Title: 2-amino-3-ketobutyrate coenzyme A ligase, mitochondrial (GCAT) in Bos taurus

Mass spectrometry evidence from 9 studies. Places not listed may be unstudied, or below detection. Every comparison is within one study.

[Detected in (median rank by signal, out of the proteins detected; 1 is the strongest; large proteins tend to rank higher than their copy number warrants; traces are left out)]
  liver: no. 36 of 720 (1 study)
  4-6 cell embryo: no. 120 of 1600 (1 study)
  embryo: no. 140 of 1700 (1 study)
  8-12 cell embryo: no. 160 of 1600 (1 study)
  submandibular gland: no. 370 of 3100 (1 study)
  oocytes: no. 200 of 840 (1 study)
  rumen wall: no. 240 of 560 (1 study)
  kidney: no. 760 of 5200 (1 study)
  blastocyst: no. 540 of 2000 (1 study)
  anterior pituitary: no. 1700 of 3800 (1 study)
  arcuate nucleus: no. 2800 of 4300 (1 study)

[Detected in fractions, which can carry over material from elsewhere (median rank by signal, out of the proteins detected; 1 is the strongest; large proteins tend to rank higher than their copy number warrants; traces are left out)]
  heart, mitochondria: no. 810 of 3500 (1 study)

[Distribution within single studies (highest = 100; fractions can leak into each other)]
  4-6 cell embryo 100, 8-12 cell embryo 79, blastocyst 37